Title: Caenorhabditis elegans W03G11.3 (Putative alpha-L-fucosidase)

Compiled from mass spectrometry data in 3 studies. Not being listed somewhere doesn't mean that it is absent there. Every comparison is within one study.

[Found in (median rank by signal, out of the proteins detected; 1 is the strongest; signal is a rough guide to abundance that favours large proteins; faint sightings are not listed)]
young adult — rank 3200 of 4900 (1 study)

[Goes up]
whole adult C. elegans worms | day 5 vs day 1 of adulthood, wild type | 4.3× (n=4)
whole adult C. elegans worms | day 15 vs day 1 of adulthood, wild type | 3× (n=4)

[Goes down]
whole daf-2(e1370) mutant Caenorhabditis elegans larvae | L3 larvae (exiting dauer) vs dauer larvae | quantified only in dauer (n=3)